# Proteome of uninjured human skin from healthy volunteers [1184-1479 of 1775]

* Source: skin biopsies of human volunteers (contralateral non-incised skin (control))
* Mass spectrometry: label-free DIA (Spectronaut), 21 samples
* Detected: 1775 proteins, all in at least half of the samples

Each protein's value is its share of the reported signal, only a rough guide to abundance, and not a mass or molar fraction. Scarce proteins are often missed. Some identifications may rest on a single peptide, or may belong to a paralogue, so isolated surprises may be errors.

rank,gene name,amount (ppm)
1184,PITPNA,75
1185,TOM1,75
1186,ACAD9,75
1187,ANP32E,75
1188,FERMT2,75
1189,MTCH2,75
1190,ARHGDIB,75
1191,ARCN1,75
1192,DNAJA2,75
1193,ARL1,74
1194,GNAS,74
1195,MARCKS,74
1196,CTSC,74
1197,ATP5PD,74
1198,SEPTIN10,74
1199,TTLL12,74
1200,COL5A1,74
1201,ACOT2,74
1202,ATP6V1D,74
1203,EIF3E,73
1204,STAT3,73
1205,PSMD7,73
1206,GJA1,73
1207,NIPSNAP3A,73
1208,PSMD6,73
1209,CLIC2,73
1210,BZW1,73
1211,NUDT5,73
1212,BCAT2,72
1213,EML4,72
1214,ACAA1,72
1215,UBE2K,72
1216,GAA,72
1217,THBS1,72
1218,LRBA,72
1219,SF1,72
1220,S100A11,71
1221,TFG,71
1222,PALLD,71
1223,KDSR,71
1224,LRRC47,71
1225,TWF2,71
1226,ACLY,70
1227,ESYT1,70
1228,SYNE3,70
1229,DDX19A/DDX19B,70
1230,HARS1,70
1231,ADSS2,70
1232,PSMD9,70
1233,MAOA,69
1234,LPA,69
1235,PSMD11,69
1236,COPE,69
1237,SCARB2,69
1238,CLIC4,68
1239,SCP2,68
1240,PROS1,68
1241,IDH3A,68
1242,SH3GLB2,68
1243,RBM25,68
1244,GDI1,68
1245,CTSH,67
1246,CES1,67
1247,PSMD13,67
1248,MLF2,67
1249,COPS4,67
1250,SAE1,67
1251,NOP58,67
1252,GPD2,67
1253,CTBP1,66
1254,PFKM,66
1255,MAPRE1,66
1256,DNPEP,66
1257,TMOD3,66
1258,MVP,66
1259,TNC,66
1260,PDXK,66
1261,NDUFS6,66
1262,PADI2,66
1263,ALOX12B,65
1264,MATR3,65
1265,RUVBL2,65
1266,SERPINB7,65
1267,MFGE8,65
1268,GMFB,65
1269,KLK7,65
1270,EPB42,65
1271,SEC31A,64
1272,HMGCS2,64
1273,GBP2,64
1274,FEN1,64
1275,PSMB7,64
1276,PACSIN2,64
1277,GSPT1,64
1278,NDUFA10,64
1279,FKBP3,64
1280,LBP,64
1281,DIAPH1,64
1282,RPA2,63
1283,HEXA,63
1284,PSMC4,63
1285,SORD,63
1286,ASPH,63
1287,ADD3,63
1288,CCAR2,63
1289,THRAP3,63
1290,PEA15,63
1291,HMGCL,63
1292,FAM83H,63
1293,DCTN1,63
1294,LETM1,62
1295,GTF2I,62
1296,AHSA1,62
1297,SERPINA5,62
1298,ABCD3,62
1299,ATG3,62
1300,CDIPT,62
1301,EPB41L2,61
1302,PARP1,61
1303,EMILIN1,61
1304,STRAP,61
1305,FAH,61
1306,CNBP,61
1307,H6PD,61
1308,ERP44,61
1309,DUSP14,61
1310,SCCPDH,60
1311,SH3GLB1,60
1312,PREP,60
1313,PPP1R12A,60
1314,CPN2,60
1315,LIMA1,60
1316,ATP2A3,60
1317,RCN3,60
1318,NDUFS4,60
1319,RANGAP1,59
1320,PUF60,59
1321,CPM,59
1322,NSF,59
1323,GBA1,59
1324,CAPRIN1,59
1325,FARSA,59
1326,YARS1,59
1327,GPD1L,59
1328,CDH13,59
1329,OCIAD1,59
1330,COPS2,59
1331,RAB3D,58
1332,CUL3,58
1333,MTAP,58
1334,ELOC,58
1335,SGSH,58
1336,HSD11B2,57
1337,BUB3,57
1338,CDC5L,57
1339,ABI1,57
1340,HSPA4L,57
1341,HYOU1,57
1342,PPP1R14B,57
1343,PAXX,57
1344,FADS2,57
1345,FLII,57
1346,MATN2,57
1347,ERAP1,57
1348,GGT5,57
1349,ME1,56
1350,CPQ,56
1351,FUCA1,56
1352,FAHD1,56
1353,RPA1,56
1354,LARS1,56
1355,MARS1,56
1356,GCA,56
1357,AP2A1,56
1358,PECAM1,56
1359,SLC25A12,55
1360,HSPH1,55
1361,SUSD2,55
1362,LRP1,55
1363,RCC2,55
1364,OAT,55
1365,RBBP4,55
1366,SH3GL1,55
1367,MYO1D,55
1368,ATP6V1H,55
1369,EIF3D,55
1370,EIF4B,55
1371,SNX6,55
1372,MCAM,55
1373,XPNPEP1,55
1374,NUMA1,55
1375,EIF3CL/EIF3C,54
1376,SRM,54
1377,USP7,54
1378,PMVK,54
1379,CFI,54
1380,APOOL,54
1381,CARHSP1,54
1382,COPS5,54
1383,PRKRA,54
1384,MECP2,54
1385,PAK2,53
1386,STAT1,53
1387,PCYT1A,53
1388,SORBS1,53
1389,ANK2,53
1390,CALU,53
1391,IST1,53
1392,MPST,53
1393,PPT1,53
1394,SEC23A,52
1395,GUSB,52
1396,PTPN6,52
1397,NNT,52
1398,CAD,52
1399,ITIH3,52
1400,GALM,52
1401,GATM,52
1402,RBM39,52
1403,LAMTOR1,52
1404,MTDH,51
1405,MATN4,51
1406,ME2,51
1407,ALDH1B1,51
1408,SEC24C,51
1409,LAMB3,51
1410,PSMD8,51
1411,RDH11,51
1412,SORBS3,51
1413,DBN1,51
1414,DNPH1,51
1415,SUN1,51
1416,CPA4,51
1417,SRSF5,50
1418,MACROD1,50
1419,RTRAF,50
1420,PTGR1,50
1421,BPGM,50
1422,C7,50
1423,BAIAP2,50
1424,COL4A2,50
1425,SAFB2/SAFB,50
1426,PPM1F,50
1427,UNC45A,50
1428,TRAP1,50
1429,NUCB2,50
1430,PHPT1,50
1431,KPRP,49
1432,TPD52L2,49
1433,GAN,49
1434,EGFR,49
1435,SHMT1,49
1436,ACTR1B,49
1437,PML,49
1438,NQO2,49
1439,UBXN4,49
1440,HAGH,49
1441,HSDL2,48
1442,BCAM,48
1443,DNAJB1,48
1444,DNM1L,48
1445,UBA5,48
1446,GMPS,48
1447,DYNC1LI1,48
1448,ABCE1,48
1449,COTL1,48
1450,PDLIM2,48
1451,INPP1,48
1452,IPO5,48
1453,ERGIC1,48
1454,RAB5B,48
1455,TOMM22,47
1456,SERPINA7,47
1457,CD5L,47
1458,LTF,47
1459,IQGAP2,47
1460,CSE1L,47
1461,CD207,47
1462,ACSL3,47
1463,COASY,47
1464,CSTA,47
1465,STXBP3,47
1466,MBP,46
1467,CRKL,46
1468,AP1G1,46
1469,RAB5A,46
1470,C11orf54,46
1471,SACM1L,46
1472,IRF6,46
1473,ELANE,46
1474,KTN1,45
1475,LSM4,45
1476,AFG3L2,45
1477,DHRS1,45
1478,BCL2L13,45
1479,PDCD5,45